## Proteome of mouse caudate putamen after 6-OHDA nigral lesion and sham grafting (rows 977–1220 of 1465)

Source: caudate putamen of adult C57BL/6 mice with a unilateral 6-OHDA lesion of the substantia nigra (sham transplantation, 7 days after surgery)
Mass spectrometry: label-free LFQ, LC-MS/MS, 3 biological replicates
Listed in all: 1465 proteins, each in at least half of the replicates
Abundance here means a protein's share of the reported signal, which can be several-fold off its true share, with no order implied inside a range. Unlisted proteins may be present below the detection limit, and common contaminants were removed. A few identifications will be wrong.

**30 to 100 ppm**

| gene | description |
| --- | --- |
| Abhd12 | Lysophosphatidylserine lipase ABHD12 |
| Ablim2 | Actin-binding LIM protein 2 |
| Acat2 | Acetyl-CoA acetyltransferase, cytosolic |
| Acsf2 | Medium-chain acyl-CoA ligase ACSF2, mitochondrial |
| Acsl1 | Long-chain-fatty-acid--CoA ligase 1 |
| Actr3b | Actin-related protein 3B |
| Afg3l2 | Mitochondrial inner membrane m-AAA protease component AFG3L2 |
| Agap2 | Arf-GAP with GTPase, ANK repeat and PH domain-containing protein 2 |
| Agap3 | Arf-GAP with GTPase, ANK repeat and PH domain-containing protein 3 |
| Ahcyl2 | Putative adenosylhomocysteinase 3 |
| Alad | Delta-aminolevulinic acid dehydratase |
| Aldh1b1 | Aldehyde dehydrogenase X, mitochondrial |
| Anxa7 | Annexin A7 |
| Ap1g1 | AP-1 complex subunit gamma-1 |
| Ap3d1 | AP-3 complex subunit delta-1 |
| Ap3m2 | AP-3 complex subunit mu-2 |
| Arf6 | ADP-ribosylation factor 6 |
| Arl6ip5 | PRA1 family protein 3 |
| Arpc5 | Actin-related protein 2/3 complex subunit 5 |
| Arpp21 | cAMP-regulated phosphoprotein 21 |
| Arrb1 | Beta-arrestin-1 |
| Asah1 | Acid ceramidase |
| Aspa | Aspartoacylase |
| Atp6v1g1 | V-type proton ATPase subunit G 1 |
| Atxn10 | Ataxin-10 |
| Cab39 | Calcium-binding protein 39 |
| Cacna2d3 | Voltage-dependent calcium channel subunit alpha-2/delta-3 |
| Cacybp | Calcyclin-binding protein |
| Camk4 | Calcium/calmodulin-dependent protein kinase type IV |
| Cask | Peripheral plasma membrane protein CASK |
| Caskin1 | Caskin-1 |
| Cbx3 | Chromobox protein homolog 3 |
| Cdipt | CDP-diacylglycerol--inositol 3-phosphatidyltransferase |
| Chmp6 | Charged multivesicular body protein 6 |
| Cit | Citron Rho-interacting kinase |
| Cnr1 | Cannabinoid receptor 1 |
| Cops5 | COP9 signalosome complex subunit 5 |
| Cops8 | COP9 signalosome complex subunit 8 |
| Cryab | Alpha-crystallin B chain |
| Ctnnd2 | Catenin delta-2 |
| Cul3 | Cullin-3 |
| Cul5 | Cullin-5 |
| Cyp46a1 | Cholesterol 24-hydroxylase |
| Ddc | Aromatic-L-amino-acid decarboxylase |
| Ddx3x/D1Pas1 | ATP-dependent RNA helicase DDX3X |
| Dlgap3 | Disks large-associated protein 3 |
| Dnajc11 | DnaJ homolog subfamily C member 11 |
| Dnpep | Aspartyl aminopeptidase |
| Dpp3 | Dipeptidyl peptidase 3 |
| Dync1i1 | Cytoplasmic dynein 1 intermediate chain 1 |
| Dync1i2 | Cytoplasmic dynein 1 intermediate chain 2 |
| Dync1li2 | Cytoplasmic dynein 1 light intermediate chain 2 |
| Eci1 | Enoyl-CoA delta isomerase 1, mitochondrial |
| Eef1d | Elongation factor 1-delta |
| Ehd1 | EH domain-containing protein 1 |
| Eif2s3x/Eif2s3y | Eukaryotic translation initiation factor 2 subunit 3, X-linked |
| Eif3a | Eukaryotic translation initiation factor 3 subunit A |
| Eif4b | Eukaryotic translation initiation factor 4B |
| Epdr1 | Mammalian ependymin-related protein 1 |
| Eprs1 | Bifunctional glutamate/proline--tRNA ligase |
| Eps15l1 | Epidermal growth factor receptor substrate 15-like 1 |
| Erc2 | ERC protein 2 |
| Erp29 | Endoplasmic reticulum resident protein 29 |
| Exog | Nuclease EXOG, mitochondrial |
| Ezr | Ezrin |
| Fahd2a | Oxaloacetate tautomerase Fahd2a, mitochondrial |
| Farp1 | FERM, ARHGEF and pleckstrin domain-containing protein 1 |
| Fkbp8 | Peptidyl-prolyl cis-trans isomerase FKBP8 |
| Flna | Filamin-A |
| Fyn | Tyrosine-protein kinase Fyn |
| G6pdx | Glucose-6-phosphate 1-dehydrogenase X |
| Gabarapl2 | Gamma-aminobutyric acid receptor-associated protein-like 2 |
| Gars1 | Glycine--tRNA ligase |
| Gart | Trifunctional purine biosynthetic protein adenosine-3 |
| Gcsh | Glycine cleavage system H protein, mitochondrial |
| Git1 | ARF GTPase-activating protein GIT1 |
| Glo1 | Lactoylglutathione lyase |
| Glrx | Glutaredoxin-1 |
| Glrx3 | Glutaredoxin-3 |
| Gorasp2 | Golgi reassembly-stacking protein 2 |
| Gps1 | COP9 signalosome complex subunit 1 |
| Gria1 | Glutamate receptor 1 |
| Grm3 | Metabotropic glutamate receptor 3 |
| Gsk3a | Glycogen synthase kinase-3 alpha |
| Gsta4 | Glutathione S-transferase A4 |
| Hadh | Hydroxyacyl-coenzyme A dehydrogenase, mitochondrial |
| Hdhd2 | Haloacid dehalogenase-like hydrolase domain-containing protein 2 |
| Hibch | 3-hydroxyisobutyryl-CoA hydrolase, mitochondrial |
| Hint3 | Adenosine 5'-monophosphoramidase HINT3 |
| Hmox2 | Heme oxygenase 2 |
| Hnrnpc | Heterogeneous nuclear ribonucleoproteins C1/C2 |
| Hnrnpul2 | Heterogeneous nuclear ribonucleoprotein U-like protein 2 |
| Hsd17b4 | Peroxisomal multifunctional enzyme type 2 |
| Hspa1a/Hspa1b | Heat shock 70 kDa protein 1A |
| Hspa2 | Heat shock-related 70 kDa protein 2 |
| Ilf2 | Interleukin enhancer-binding factor 2 |
| Inf2 | Inverted formin-2 |
| Inpp4a | Inositol polyphosphate-4-phosphatase type I A |
| Ipo7 | Importin-7 |
| Jam3 | Junctional adhesion molecule C |
| Kif1a | Kinesin-like protein KIF1A |
| Kif5c | Kinesin heavy chain isoform 5C |
| Lactb | Serine beta-lactamase-like protein LACTB, mitochondrial |
| Lmnb1 | Lamin-B1 |
| Lypla2 | Acyl-protein thioesterase 2 |
| Mal2 | Protein MAL2 |
| Mapk10 | Mitogen-activated protein kinase 10 |
| Mat2b | Methionine adenosyltransferase 2 subunit beta |
| Mccc2 | Methylcrotonoyl-CoA carboxylase beta chain, mitochondrial |
| Mcu | Calcium uniporter protein, mitochondrial |
| Mfn2 | Mitofusin-2 |
| Mob4 | MOB-like protein phocein |
| Mpp2 | MAGUK p55 subfamily member 2 |
| mt-Nd2 | NADH-ubiquinone oxidoreductase chain 2 |
| Myef2 | Myelin expression factor 2 |
| Myo18a | Unconventional myosin-XVIIIa |
| Myo6 | Unconventional myosin-VI |
| Nceh1 | Neutral cholesterol ester hydrolase 1 |
| Nisch | Nischarin |
| Nit2 | Omega-amidase NIT2 |
| Nptx1 | Neuronal pentraxin-1 |
| Nrxn1 | Neurexin-1 |
| Nudc | Nuclear migration protein nudC |
| Ogt | UDP-N-acetylglucosamine--peptide N-acetylglucosaminyltransferase 110 kDa subunit |
| Osbpl8 | Oxysterol-binding protein-related protein 8 |
| Pa2g4 | Proliferation-associated protein 2G4 |
| Padi2 | Protein-arginine deiminase type-2 |
| Pde1a | Dual specificity calcium/calmodulin-dependent 3',5'-cyclic nucleotide phosphodiesterase 1A |
| Pdia6 | Protein disulfide-isomerase A6 |
| Pef1 | Peflin |
| Pex5l | PEX5-related protein |
| Pgls | 6-phosphogluconolactonase |
| Phpt1 | 14 kDa phosphohistidine phosphatase |
| Picalm | Phosphatidylinositol-binding clathrin assembly protein |
| Pip4k2a | Phosphatidylinositol 5-phosphate 4-kinase type-2 alpha |
| Pitpnc1 | Cytoplasmic phosphatidylinositol transfer protein 1 |
| Pld3 | 5'-3' exonuclease PLD3 |
| Pnp | Purine nucleoside phosphorylase |
| Ppib | Peptidyl-prolyl cis-trans isomerase B |
| Ppm1e | Protein phosphatase 1E |
| Ppp1r14a | Protein phosphatase 1 regulatory subunit 14A |
| Ppp1r2 | Protein phosphatase inhibitor 2 |
| Ppt1 | Palmitoyl-protein thioesterase 1 |
| Praf2 | PRA1 family protein 2 |
| Psip1 | PC4 and SFRS1-interacting protein |
| Psmb4 | Proteasome subunit beta type-4 |
| Psmb7 | Proteasome subunit beta type-7 |
| Psmc1 | 26S proteasome regulatory subunit 4 |
| Psmc5 | 26S proteasome regulatory subunit 8 |
| Psmc6 | 26S proteasome regulatory subunit 10B |
| Psmd11 | 26S proteasome non-ATPase regulatory subunit 11 |
| Psmd13 | 26S proteasome non-ATPase regulatory subunit 13 |
| Psmd14 | 26S proteasome non-ATPase regulatory subunit 14 |
| Psmd5 | 26S proteasome non-ATPase regulatory subunit 5 |
| Ptpn11 | Tyrosine-protein phosphatase non-receptor type 11 |
| Ptprd | Receptor-type tyrosine-protein phosphatase delta |
| Rab21 | Ras-related protein Rab-21 |
| Rab35 | Ras-related protein Rab-35 |
| Rab8b | Ras-related protein Rab-8B |
| Rabggta | Geranylgeranyl transferase type-2 subunit alpha |
| Rad23b | UV excision repair protein RAD23 homolog B |
| Rap2a | Ras-related protein Rap-2a |
| Rasal1 | RasGAP-activating-like protein 1 |
| Rasgrp2 | RAS guanyl-releasing protein 2 |
| Rdx | Radixin |
| Rhot1 | Mitochondrial Rho GTPase 1 |
| Rpl10a | Large ribosomal subunit protein uL1 |
| Rpl11 | Large ribosomal subunit protein uL5 |
| Rpl13 | Large ribosomal subunit protein eL13 |
| Rpl30 | Large ribosomal subunit protein eL30 |
| Rpl5 | Large ribosomal subunit protein uL18 |
| Rpl7 | Large ribosomal subunit protein uL30 |
| Rpn2 | Dolichyl-diphosphooligosaccharide--protein glycosyltransferase subunit 2 |
| Rps10 | Small ribosomal subunit protein eS10 |
| Rps12 | Small ribosomal subunit protein eS12 |
| Rps16 | Small ribosomal subunit protein uS9 |
| Rps19 | Small ribosomal subunit protein eS19 |
| Rps7 | Small ribosomal subunit protein eS7 |
| Rtcb | RNA-splicing ligase RtcB homolog |
| RTRAF | RNA transcription, translation and transport factor protein |
| Sacm1l | Phosphatidylinositol-3-phosphatase SAC1 |
| Sbf1 | Myotubularin-related protein 5 |
| Scamp3 | Secretory carrier-associated membrane protein 3 |
| Sccpdh | Saccharopine dehydrogenase-like oxidoreductase |
| Scg2 | Secretogranin-2 |
| Scn2b | Sodium channel regulatory subunit beta-2 |
| Scn3a | Sodium channel protein type 3 subunit alpha |
| Scp2 | Sterol carrier protein 2 |
| Sec31a | Protein transport protein Sec31A |
| Septin9 | Septin-9 |
| Serpina1d | Alpha-1-antitrypsin 1-4 |
| Serpinb1a | Leukocyte elastase inhibitor A |
| Set | Protein SET |
| Sh3gl3 | Endophilin-A3 |
| Slc12a2 | Solute carrier family 12 member 2 |
| Slc16a1 | Monocarboxylate transporter 1 |
| Slc25a18 | Mitochondrial glutamate carrier 2 |
| Slc25a23 | Mitochondrial adenyl nucleotide antiporter SLC25A23 |
| Slc7a5 | Large neutral amino acids transporter small subunit 1 |
| Slk | STE20-like serine/threonine-protein kinase |
| Snrpd3 | Small nuclear ribonucleoprotein Sm D3 |
| Snx1 | Sorting nexin-1 |
| Snx3 | Sorting nexin-3 |
| Srsf2 | Serine/arginine-rich splicing factor 2 |
| Srsf3 | Serine/arginine-rich splicing factor 3 |
| Stam | Signal transducing adapter molecule 1 |
| Stk24/Stk26/Stk25 | Serine/threonine-protein kinase 24 |
| Stk39 | STE20/SPS1-related proline-alanine-rich protein kinase |
| Strap | Serine-threonine kinase receptor-associated protein |
| Stx12 | Syntaxin-12 |
| Stx7 | Syntaxin-7 |
| Sugt1 | Protein SGT1 homolog |
| Syn3 | Synapsin-3 |
| Syt2 | Synaptotagmin-2 |
| Syt7 | Synaptotagmin-7 |
| Tagln2 | Transgelin-2 |
| Tbc1d24 | TBC1 domain family member 24 |
| Thop1 | Thimet oligopeptidase |
| Timm44 | Mitochondrial import inner membrane translocase subunit TIM44 |
| Tpd52 | Tumor protein D52 |
| Tpd52l2 | Tumor protein D54 |
| Tpp2 | Tripeptidyl-peptidase 2 |
| Tsn | Translin |
| Tst | Thiosulfate sulfurtransferase |
| Twf1 | Twinfilin-1 |
| Twf2 | Twinfilin-2 |
| Txn2 | Thioredoxin, mitochondrial |
| Txndc17 | Thioredoxin domain-containing protein 17 |
| Txndc5 | Thioredoxin domain-containing protein 5 |
| Uba2 | SUMO-activating enzyme subunit 2 |
| Ube2m | NEDD8-conjugating enzyme Ubc12 |
| Ubxn6 | UBX domain-containing protein 6 |
| Unc13a | Protein unc-13 homolog A |
| Vamp1 | Vesicle-associated membrane protein 1 |
| Vars1 | Valine--tRNA ligase |
| Vps50 | Syndetin |
| Vta1 | Vacuolar protein sorting-associated protein VTA1 homolog |
| Wfs1 | Wolframin |
| Xpnpep1 | Xaa-Pro aminopeptidase 1 |
| Xpo7 | Exportin-7 |
| Ybx1 | Y-box-binding protein 1 |
| Ykt6 | Synaptobrevin homolog YKT6 |

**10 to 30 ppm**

| gene name | name |
| --- | --- |
| Isoc2a | Isochorismatase domain-containing protein 2A |
| Rbm14 | RNA-binding protein 14 |